**ACY3 (N-acyl-aromatic-L-amino acid amidohydrolase (carboxylate-forming)) in Homo sapiens**

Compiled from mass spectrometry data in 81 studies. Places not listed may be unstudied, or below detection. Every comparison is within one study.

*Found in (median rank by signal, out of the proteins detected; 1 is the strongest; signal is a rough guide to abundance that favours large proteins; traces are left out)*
  iPSC-derived microglia — rank 120 of 6700 (2 studies, 61 to 180)
  jejunal enterocytes — rank 460 of 6200 (1 study)
  jejunal mucosa — rank 570 of 6400 (1 study)
  kidney cortex — rank 880 of 4600 (2 studies, 600 to 1200)
  kidney tubulointerstitium — rank 1100 of 6800 (1 study)
  kidney — rank 810 of 2800 (8 studies, middle half 640 to 1100)
  Ramos cells — rank 1300 of 6600 (3 studies, 1000 to 2100)
  kidney tubules — rank 1400 of 5000 (1 study)
  hepatocytes — rank 1400 of 4100 (5 studies, 1200 to 2100)
  ileum — rank 1300 of 3500 (1 study)
  tubulointerstitium — rank 840 of 1300 (1 study)
  urine — rank 1200 of 2000 (3 studies, 700 to 1200)
  primary hepatocytes — rank 2100 of 5400 (2 studies, 1900 to 2300)
  intestinal organoid monolayers (Homo sapiens with microbial community) — rank 2400 of 6300 (1 study)
  pancreas — rank 2300 of 5500 (2 studies, 1300 to 3400)
  intestine — rank 1500 of 2200 (1 study)
  medulla oblongata — rank 1800 of 2900 (1 study)
  liver — rank 2300 of 4900 (14 studies, middle half 1900 to 3100)
  hepatocyte spheroids — rank 2000 of 3400 (2 studies, 1800 to 2100)
  SW1463 cells — rank 3600 of 8600 (1 study)
  mammary xenograft tumor (Homo sapiens with Mus musculus) — rank 3500 of 8100 (1 study)
  colorectal cancer organoids — rank 3400 of 6200 (1 study)
  jejunal enteroids — rank 3600 of 6700 (1 study)
  Huh7 cells — rank 4400 of 9800 (3 studies, 3000 to 5600)
  white matter — rank 3200 of 5200 (2 studies, 2000 to 4400)
  HepG2 cells — rank 4200 of 8000 (4 studies, 2300 to 5600)
  mobilized peripheral blood CD34+ cells — rank 4300 of 8300 (1 study)
  CA1 region of hippocampus — rank 3500 of 5300 (1 study)
  prefrontal cortex — rank 4500 of 8500 (1 study)
  leukemic stem/progenitor cells — rank 4300 of 7800 (1 study)
  colon organoids — rank 4200 of 6800 (1 study)
  liver spheroids — rank 4000 of 5900 (1 study)
  LS180 cells — rank 6000 of 11000 (1 study)
  LS1034 cells — rank 5200 of 7900 (1 study)
  MDA-MB-468 cells — rank 6400 of 11000 (1 study)
  colorectal tumor — rank 6800 of 10000 (1 study)

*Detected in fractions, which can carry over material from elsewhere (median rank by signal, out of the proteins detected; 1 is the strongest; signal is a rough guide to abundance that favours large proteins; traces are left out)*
  LS1034 cells, culture medium — rank 1600 of 5700 (1 study)

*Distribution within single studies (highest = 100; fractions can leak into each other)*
  HCC1569 cells 100, BT-549 cells 15, HCC1187 cells 14, SK-BR-3 cells 12, down to MCF7 cells 10
  380 cells 100, SEM cells 44, TMD5 cells 25, RPMI-8402 cells 25, down to MOLT-17 cells 5

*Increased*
  gefitinib (48 h) vs untreated, both with BCL6 siRNA [human A431 epidermoid carcinoma cells]: 1.6-fold (n=3)
  influenza A virus infection (18 h) vs mock [human A549 cells]: 3-fold (n=3)
  wild-type IFN-beta 10x vs mock [human A549 lung epithelial cells carrying an ISG15-promoter Renilla reporter (AIR cells)]: 2.5-fold (n=3)
  IFN-beta deltaS13 10x vs mock [human A549 lung epithelial cells carrying an ISG15-promoter Renilla reporter (AIR cells)]: 3.7-fold (n=3)
  EBV infection (7 days) vs uninfected [primary B cells isolated from human peripheral blood and cultured]: 3.8-fold (n=3)
  EBV infection (14 days) vs uninfected [primary B cells isolated from human peripheral blood and cultured]: 3.4-fold (n=3)
  ancestral SARS-CoV-2 (7 days) vs UV-inactivated ancestral virus [human Calu-3 lung adenocarcinoma cells]: 1.6-fold (n=3)
  cerebral amyloid angiopathy vs non-demented controls (Braak 0-3) [frontal cortex tissue homogenates from human donors]: 1.6-fold (n=5)
  gefitinib-resistant HCC827/GR vs parental HCC827 [human HCC827 lung adenocarcinoma cells]: quantified only in GR resistant (n=3)
  JMJD5 knockout vs wild type [human HepG2 cells]: 1.9-fold (n=3)
  basal-out suspension culture vs Matrigel culture, both in differentiation medium for 6 days [human jejunal enteroids derived from adult stem cells]: 6.7-fold (n=4)
  apical-out suspension culture vs Matrigel culture, both in differentiation medium for 6 days [human jejunal enteroids derived from adult stem cells]: 24-fold (n=4)
  IFN-γ (24 h) vs no IFN-γ, both with negative control siRNA [human NCI-H1944 lung adenocarcinoma cells]: 1.6-fold (n=3)
  IFN-γ (48 h) vs no IFN-γ, both with negative control siRNA [human NCI-H1944 lung adenocarcinoma cells]: 1.8-fold (n=3)
  IFN-γ (24 h) vs no IFN-γ, both with PTP4A1 siRNA [human NCI-H1944 lung adenocarcinoma cells]: 1.5-fold (n=3)
  IFN-γ (48 h) vs no IFN-γ, both with PTP4A1 siRNA [human NCI-H1944 lung adenocarcinoma cells]: 1.6-fold (n=3)
  DOT1L inhibitor vs DMSO [human OCI-Ly8 diffuse large B cell lymphoma cells]: 2.1-fold (n=4)
  DOT1L inhibitor plus EZH2 inhibitor vs DMSO [human OCI-Ly8 diffuse large B cell lymphoma cells]: 1.7-fold (n=4)

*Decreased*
  3D culture vs 2D culture [human C3A hepatocellular carcinoma cells]: 2.3-fold (n=3)
  chromophobe renal cell carcinoma tumour vs adjacent healthy kidney tissue [adjacent non-tumour kidney tissue from patients with chromophobe renal cell carcinoma]: quantified only in healthy kidney (n=10)
  hepatocellular carcinoma tumor vs adjacent non-tumor tissue [liver tissue from patients with hepatocellular carcinoma]: 5.4-fold (n=124)
  hepatocellular carcinoma tumor vs matched adjacent non-tumor tissue [liver tissue of hepatocellular carcinoma patients]: 2.8-fold (n=8)
  lymphocyte-rich hepatocellular carcinoma vs adjacent normal tissue [formalin-fixed paraffin-embedded liver tissue from patients with hepatocellular carcinoma]: 2.7-fold (n=13)
  squamous cell carcinoma vs adenocarcinoma [early-stage non-small cell lung cancer tumours]: 1.5-fold (n=32)
  large cell carcinoma vs adenocarcinoma [early-stage non-small cell lung cancer tumours]: 1.4-fold (n=22)
  DOT1L inhibitor plus EZH2 inhibitor vs DMSO [human SU-DHL-6 diffuse large B cell lymphoma cells]: 1.6-fold (n=4)

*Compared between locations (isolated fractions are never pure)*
  isolated cerebral vessels vs bulk cortical tissue [cortical brain tissue of healthy adult humans]: quantified only in Bulk tissue (n=4)

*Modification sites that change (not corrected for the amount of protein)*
  S316 phosphorylation (Q96HD9): 10% serum (10 min) vs untreated [human BT-474 cells]: 10-fold lower (n=4)